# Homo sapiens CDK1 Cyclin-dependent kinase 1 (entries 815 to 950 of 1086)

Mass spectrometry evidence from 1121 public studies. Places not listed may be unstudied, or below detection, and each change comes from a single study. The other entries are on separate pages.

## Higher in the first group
  human induced pluripotent stem cells 201B7 vs human dermal fibroblasts HDF1388 in culture; iPSC 201B7 vs parental dermal fibroblasts: 6.7-fold (n=3)
  laser-microdissected inner epidermis (excluding stratum corneum) of human skin biopsies; lesional vs non-lesional skin of psoriasis patients: 2-fold (n=8)
  laser-microdissected inner epidermis (excluding stratum corneum) of human skin biopsies; lesional psoriasis skin vs healthy control skin: 1.9-fold (n=8)
  small extracellular vesicles from the supernatant of human iPSC-derived astrocytes; JC polyomavirus infection (day 14) vs mock infection: 5.2-fold (n=4)
  small extracellular vesicles from the supernatant of human iPSC-derived astrocytes; JC polyomavirus infection (day 21) vs mock infection: 4.8-fold (n=4)
  small extracellular vesicles from the supernatant of human iPSC-derived astrocytes; JC polyomavirus infection (day 28) vs mock infection: 4.8-fold (n=4)
  human induced pluripotent stem cells differentiated into keratinocytes in culture; passage 0 vs day 17 of differentiation: 1.8-fold (n=5)
  human K029A melanoma cells; pitavastatin plus GGPP vs pitavastatin alone, in BRAF-inhibitor resistant cells: 1.4-fold (n=3)
  human KGN granulosa tumor cells; PUM2 siRNA vs non-targeting siRNA: 2.4-fold (n=3)
  kidney organoids differentiated from human induced pluripotent stem cells; day 34 vs day 22 of differentiation: 1.7-fold (n=3)
  lung tissue of non-small cell lung cancer patients; lung tumor vs normal tumor-adjacent tissue: 3.5-fold (n=25)
  early-stage non-small cell lung cancer tumours; squamous cell carcinoma vs adenocarcinoma: 1.6-fold (n=32)
  early-stage non-small cell lung cancer tumours; large cell carcinoma vs adenocarcinoma: 1.5-fold (n=22)
  early-stage non-small cell lung cancer tumours; large cell neuroendocrine carcinoma vs adenocarcinoma: 1.7-fold (n=10)
  primary non-small cell lung tumours from patients; squamous cell carcinoma vs adenocarcinoma: 3.1-fold (n=24)
  laser-microdissected cells from FFPE lymph node tissue of a patient with composite lymphoma; classical Hodgkin lymphoma cells vs germinal centre B cells: 5.3-fold (n=4, technical repeats)
  laser-microdissected cells from FFPE lymph node tissue of a patient with composite lymphoma; classical Hodgkin lymphoma cells vs small lymphocytic lymphoma cells: 5.5-fold (n=4, technical repeats)
  human MDA-MB-231 breast cancer cells; Melbourne Medium vs conventional DMEM, both in 2D culture: 1.8-fold (n=4)
  human MDA-MB-231 breast cancer cells vs human MCF-10A breast epithelial cells; MDA-MB-231 triple-negative breast cancer cells vs non-tumorigenic MCF-10A cells: 3.8-fold (n=9)
  human MDA-MB-468 breast cancer cells; CD44 siRNA knockdown vs control: 1.3-fold (n=3)
  chromatin-enriched fraction of human H9 naive pluripotent stem cells; DNMT3L knockout vs wild type: 1.7-fold (n=3)
  formalin-fixed paraffin-embedded pancreas tissue from people; pancreatic ductal adenocarcinoma vs normal: quantified only in ductal adenocarcinoma (n=9)
  human PC3 prostate cancer cells vs human RWPE-1 benign prostate epithelial cells; PC3 prostate cancer cells vs benign RWPE-1 cells, both in MEM: 1.9-fold (n=3)
  laser-microdissected cells from formalin-fixed prostate tissue of a patient with signet ring cell carcinoma; signet ring carcinoma cells vs non-cancerous epithelial cells: 4.6-fold (n=3)
  human PSN1 pancreatic cancer cells; JNJ-64619178 plus indisulam (96 h) vs DMSO: 1.6-fold (n=8)
  human induced pluripotent stem cell-derived retinal pigment epithelium monolayers; 48 h after enzymatic dissociation vs undissociated monolayer: 3.9-fold (n=3)
  human RPE1 cells arrested in G1 with palbociclib; palbociclib alone (enlarged) vs palbociclib plus Torin1 for 6 days: 14-fold (n=3)
  human RPE1 cells arrested in G1 with palbociclib; enlarged cells vs contact-inhibited cells, both in palbociclib for 6 days: 7.6-fold (n=3)
  human RWPE-1 benign prostate epithelial cells; KSFM vs MEM culture medium in RWPE-1 cells: 1.7-fold (n=3)
  PMA-differentiated human THP-1 macrophages; fucoidan (50 µg/ml) vs no fucoidan, both M1-like polarized: 1.8-fold (n=3)
  human thymus tissue; type B3 thymoma vs type A thymoma: quantified only in thymoma B3 (n=5)
  human U251 glioblastoma cells under continuous temozolomide treatment; temozolomide for 6 days vs untreated: 1.6-fold (n=5)
  human U-2 OS osteosarcoma cells; 32 °C vs 37 °C in non-silencing control cells: 1.6-fold (n=4)
  human U-2 OS osteosarcoma cells; 32 °C vs 37 °C in CPSF6 knockdown cells: 2.8-fold (n=4)

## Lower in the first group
  human 1BR3-hTERT immortalized fibroblasts; 6 Gy irradiation (48 h) vs untreated, in PBRM1 knockout cells: 1.8-fold (n=2)
  human A1847 ovarian cancer cells; dBET6-resistant vs parental: 1.8-fold (n=4)
  human A1847 ovarian cancer cells; thalidomide-degrader-resistant vs parental: 1.7-fold (n=4)
  human A375 melanoma cells; vemurafenib (24 h) vs untreated: 1.5-fold (n=3)
  human A375 melanoma cells; riboflavin-deficient vs 1 µM riboflavin medium, 144 h: 1.6-fold (n=5)
  human A549 lung carcinoma cells (lysate); actinomycin D + nutlin-3a vs untreated: 2.6-fold (n=3)
  human A549 lung adenocarcinoma cells pre-treated with interferon alpha; RTCB knockout vs non-targeting control, both pre-treated with interferon alpha: 1.6-fold (n=4)
  human A549 lung adenocarcinoma cells; bleomycin (60 ug/mL, 72 h) vs DMSO control: 6.8-fold (n=5)
  human A549 lung carcinoma cells; cisplatin vs dimethylformamide vehicle: 1.7-fold (n=5)
  human A549 lung carcinoma cells; 4 Gy ionizing radiation vs unirradiated, both PRDX6 knockdown: 1.8-fold (n=3)
  human A673 Ewing sarcoma cells with doxycycline-inducible EWSR1-FLI1 shRNA; doxycycline-induced EWSR1-FLI1 knockdown vs untreated: 2.7-fold (n=3)
  differentiated polarized monolayers of human ARPE-19 cells; LPS (24 h) vs untreated: 1.8-fold (n=3)
  chromatin fraction of human BLaER1 cells; ML-792 (SUMOi) vs DMSO, 24 h after induction: 1.6-fold (n=3)
  human BT474 breast cancer cells; 20 µM E2 vs untreated: 2-fold (n=4)
  human Caco-2 cells; TNFa-mix vs untreated: 1.6-fold (n=6)
  human CD4+ T cells infected in vitro with wild-type HIV-1; tazemetostat vs DMSO, wild-type HIV-1 infection: 1.8-fold (n=6)
  human cerebral organoids derived from stem cells; day 25 vs day 0 of differentiation: 1.7-fold (n=4)
  human cerebral organoids derived from stem cells; day 43 vs day 0 of differentiation: 1.8-fold (n=4)
  human cerebral organoids derived from stem cells; day 70 vs day 0 of differentiation: 2.2-fold (n=4)
  human cerebral organoids derived from stem cells; day 120 vs day 0 of differentiation: 2.4-fold (n=4)
  human CHLA-10 Ewing sarcoma cells with doxycycline-inducible EWSR1-FLI1 shRNA; doxycycline-induced EWSR1-FLI1 knockdown vs untreated: 1.7-fold (n=3)
  differentiated epithelial cells of human colon organoids grown in vitro vs stem cells of human colon organoids grown in vitro; differentiated cells vs stem cells: 2.1-fold (n=3)
  cortical neurons differentiated from human induced pluripotent stem cells vs neural progenitor cells differentiated from human induced pluripotent stem cells; neurons vs neural progenitor cells: 3.2-fold (n=6)
  10-week cortical organoids differentiated from human induced pluripotent stem cells vs human induced pluripotent stem cells (UCLiOO017-A-1 line); cortical organoids (IDMA medium) vs undifferentiated iPSCs: 13-fold (n=3)
  10-week cortical organoids differentiated from human induced pluripotent stem cells vs human induced pluripotent stem cells (UCLiOO017-A-1 line); cortical organoids (BrainPhys medium) vs undifferentiated iPSCs: 13-fold (n=3)
  CT5-3hTERT cancer-associated fibroblast spheroids; everolimus vs DMSO: 4.2-fold (n=3)
  CT5-3hTERT cancer-associated fibroblast spheroids; luminespib vs DMSO: 5.6-fold (n=3)
  CT5-3hTERT cancer-associated fibroblast spheroids; omipalisib vs DMSO: 2.9-fold (n=3)
  human cultured cell line; 17-AAG vs DMSO, in wild-type cells: 2.4-fold (n=3)
  human cultured cell line; 17-AAG vs DMSO, in CHIP knockout cells: 2.2-fold (n=3)
  cultured human cells; FBL knockdown vs scrambled control, 96 h: 1.4-fold (n=3)
  normal human dermal fibroblasts cultured in vitro; conversion into adipocyte-like cells vs non-converted fibroblasts: 43-fold (n=6)
  human neural stem cells differentiated in culture for 14 days vs human neural stem cells in culture; 14 days of differentiation (PBS) vs undifferentiated: 2-fold (n=3)
  human neocortex-derived neuroepithelial stem cell cultures; 30 days of differentiation vs undifferentiated stem cells: 3.8-fold (n=3)
  human neocortex-derived neuroepithelial stem cell cultures; 60 days of differentiation vs undifferentiated stem cells: 14-fold (n=3)
  human neocortex-derived neuroepithelial stem cell cultures; 90 days of differentiation vs undifferentiated stem cells: 14-fold (n=3)
  human neocortex-derived neuroepithelial stem cell cultures; 120 days of differentiation vs undifferentiated stem cells: 21-fold (n=2)
  adipocytes differentiated in culture from stromal vascular fraction cells of human subcutaneous adipose tissue; rosiglitazone vs solvent control: 2.1-fold (n=7)
  esophageal biopsies from humans; Barrett's esophagus vs normal esophagus: 2.4-fold (n=5)
  esophageal epithelial biopsies from adults; eosinophilic esophagitis vs healthy control: 1.6-fold (n=10)
  human EW-22 Ewing sarcoma cells with doxycycline-inducible EWSR1-FLI1 shRNA; doxycycline-induced EWSR1-FLI1 knockdown vs untreated: 3.5-fold (n=3)
  human EW-3 Ewing sarcoma cells with doxycycline-inducible EWSR1-ERG shRNA; doxycycline-induced EWSR1-ERG knockdown vs untreated: 1.8-fold (n=3)
  human gingival fibroblasts cultured in vitro; HSV-1 infection 72 h vs 0 h: 1.7-fold (n=3)
  patient-derived GNS166 glioma stem cells; 5 µM DDI199 (48 h) vs untreated: 5.8-fold (n=3)
  patient-derived GNS166 glioma stem cells cultured as adherent neural stem cell cultures; 5 µM FRB44 vs untreated: 3.6-fold (n=4)
  patient-derived GNS166 glioma stem cells cultured as adherent neural stem cell cultures; 5 µM FRB56 vs untreated: 3.6-fold (n=4)
  human GSC456 glioblastoma stem cells; YRDC knockdown vs control knockdown, both in high threonine medium: 1.7-fold (n=4)
  human HCC827 lung adenocarcinoma cells; gefitinib-resistant HCC827/GR vs parental HCC827: 3.8-fold (n=3)
  human HCCLM3 hepatocellular carcinoma cells; TGFB1 (10 ng/mL, 48 h) vs untreated: 1.6-fold (n=3)
  human HCT116 colon cancer cells; 20 µM berberine vs DMSO control: 2.1-fold (n=3, technical repeats)
  human HEK293 cells; MRPS27 knockout vs wild type: 1.5-fold (n=4)
  human HEK293 cells; BI03058451 (1 µM, 24 h) vs DMSO: 1.4-fold (n=3)
  human HEK293 cells; cycloheximide (100 µg/ml, 24 h) vs DMSO: 1.3-fold (n=3)
  human HEK293 cells; CC-885 (1 µM, 24 h) vs DMSO: 1.4-fold (n=3)
  human induced pluripotent stem cells undergoing hepatogenic differentiation; day 12 of hepatogenic differentiation vs day 0 undifferentiated: 3-fold (n=4)
  human induced pluripotent stem cells undergoing hepatogenic differentiation; day 12 of HC3X differentiation vs day 0 undifferentiated: 14-fold (n=4)
  human induced pluripotent stem cells undergoing hepatogenic differentiation; day 20 of HC3X differentiation vs day 0 undifferentiated: 55-fold (n=4)
  hepatic progenitor cells (day 9 of differentiation) derived from human embryonic stem cells; HNF4A DNA-binding domain deletion vs wild type, at day 9: 2.2-fold (n=4)
  hepatic progenitor cells (day 9 of differentiation) derived from human embryonic stem cells; HNF4A SUMO consensus motif mutant (K365R, D367A) vs wild type, at day 9: 1.6-fold (n=4)
  human HepG2 cells; simvastatin (25 µM, 48 h) vs vehicle control: 5.3-fold (n=3, technical repeats)
  human HFFF-TERT telomerase-immortalised foreskin fibroblasts; MVA infection (18 h) vs mock-infected: 1.5-fold (n=2)
  human HFFF-TERT telomerase-immortalised foreskin fibroblasts; MVA infection with cytosine arabinoside (18 h) vs mock-infected: 1.5-fold (n=2)
  human Hs578T breast cancer cells; CD44 siRNA knockdown vs control: 1.4-fold (n=3)
  human HT-1080 fibrosarcoma cells; miR-940 overexpression vs control pre-miR transfection: 1.6-fold (n=4)
  human HT29 colorectal cancer cells; PHD2 and GSTP1 double knockout vs control: 2.1-fold (n=3)
  human HT-29 colorectal adenocarcinoma cells; 25 µM mitragynine (24 h) vs DMSO vehicle: 1.5-fold (n=5)
  human HT-29 colorectal adenocarcinoma cells; 50 µM mitragynine (24 h) vs DMSO vehicle: 1.6-fold (n=5)
  human hTERT RPE-1 retinal pigment epithelial cells; ionizing radiation-induced senescence vs proliferating cells: 19-fold (n=4)
  human Huh7.5 hepatoma cells transduced with lentivirus; Zika virus infection vs mock, in empty-vector control cells: 3.2-fold (n=4)
  human imBMEP-A immortalized bone marrow erythroid progenitor cells; day 7 vs day 0 of differentiation: 20-fold (n=8)
  NP-40-insoluble fraction of human IMR90 lung fibroblasts; replicative senescent vs proliferative: 2.2-fold (n=4)
  NP-40-insoluble fraction of human IMR90 lung fibroblasts; replicative senescent vs proliferative, both ATP-supplemented: 2.2-fold (n=4)
  NP-40-soluble fraction of human IMR90 lung fibroblasts; replicative senescent vs proliferative: 2.9-fold (n=4)
  NP-40-soluble fraction of human IMR90 lung fibroblasts; replicative senescent vs proliferative, both ATP-supplemented: 2.7-fold (n=4)
  total lysate of human IMR90 lung fibroblasts; replicative senescent vs proliferative: 2.5-fold (n=4)
  proliferative early-passage human IMR90 lung fibroblasts; Inflachromene (5 days) vs untreated: 25-fold (n=3)
  proliferative early-passage human IMR90 lung fibroblasts; DMAG-17 (3 days) vs untreated: 6.2-fold (n=3)
  proliferative early-passage human IMR90 lung fibroblasts; serum starvation (0.01% FBS, 1 day) vs complete medium: 8.7-fold (n=3)
  proliferative early-passage human IMR90 lung fibroblasts; hydrogen peroxide (2 h, lysed 24 h later) vs untreated: 1.6-fold (n=3)
  human IMR90 lung fibroblasts; replicative senescence vs proliferative cells: 1.8-fold (n=4)
  induced hepatocytes differentiated from human iPSCs in culture vs human induced pluripotent stem cells; induced hepatocytes vs iPSCs, both control: quantified only in iPSC control (n=5)
  human hiPSC-derived Ngn2-induced neurons vs human hiPSCs; Ngn2-induced neurons (18 days) vs hiPSCs: 5.6-fold (n=2)
  H9 human embryonic stem cells differentiating into induced neurons by NGN2 induction; day 8 vs day 0 of neuronal differentiation: 1.5-fold (n=2)
  H9 human embryonic stem cells differentiating into induced neurons by NGN2 induction; day 10 vs day 0 of neuronal differentiation: 1.5-fold (n=2)
  H9 human embryonic stem cells differentiating into induced neurons by NGN2 induction; day 12 vs day 0 of neuronal differentiation: 1.6-fold (n=2)
  human iPSC-derived cells carrying doxycycline-inducible NGN2, cultured feeder-free; day 7 of neuronal induction vs undifferentiated iPSCs: 20-fold (n=3)
  human iPSC-derived cells carrying doxycycline-inducible NGN2, cultured feeder-free; day 14 of neuronal induction vs undifferentiated iPSCs: 5.2-fold (n=3)
  human enteroid-derived intestinal epithelial cell monolayers vs human 3D intestinal enteroids; 2D monolayer vs 3D enteroid, both in organoid growth medium: 11-fold (n=3)
  human iPSC-derived cardiomyocytes; day 60 vs day 5 of maturation, wild type: 11-fold (n=3)
  human iPSC-derived cardiomyocytes; day 60 vs day 5 of maturation, cTnC D65A mutant: 16-fold (n=3)
  human iPSC-derived endothelial cells vs human induced pluripotent stem cells; iPSC-derived endothelial cells (day 21) vs undifferentiated iPSCs: 13-fold (n=3)
  human induced pluripotent stem cells differentiated into keratinocytes in culture; day 17 of differentiation vs day 0: 2.5-fold (n=5)
  human KOLF2.1J iPSCs differentiated into neurons in culture; day 7 of neuronal differentiation vs undifferentiated iPSCs: 7.9-fold (n=5)
  human KOLF2.1J iPSCs differentiated into neurons in culture; day 10 of neuronal differentiation vs undifferentiated iPSCs: 17-fold (n=5)
  human KOLF2.1J iPSCs differentiated into neurons in culture; day 14 of neuronal differentiation vs undifferentiated iPSCs: 18-fold (n=5)
  human KOLF2.1J iPSCs differentiated into neurons in culture; day 21 of neuronal differentiation vs undifferentiated iPSCs: 15-fold (n=5)
  human KOLF2.1J iPSCs differentiated into neurons in culture; day 28 of neuronal differentiation vs undifferentiated iPSCs: 23-fold (n=5)
  human NGN3-inducible iPSC-derived neurons (NGN3m line) differentiated in culture; day 5 vs day 0 of doxycycline-induced NGN3 differentiation: 1.9-fold (n=3)
  human NGN3-inducible iPSC-derived neurons (NGN3m line) differentiated in culture; day 5 vs day 3 of doxycycline-induced NGN3 differentiation: 2-fold (n=3)
  human Ff-I01 iPSCs differentiated into hepatocyte-like cells in 2D culture; day 4 of differentiation vs day 0 iPSCs: 1.5-fold (n=2)
  human Ff-I01 iPSCs differentiated into hepatocyte-like cells in 2D culture; day 7 of differentiation vs day 0 iPSCs: 2.5-fold (n=3)
  human Ff-I01 iPSCs differentiated into hepatocyte-like cells in 2D culture; day 9 of differentiation vs day 0 iPSCs: 2.2-fold (n=3)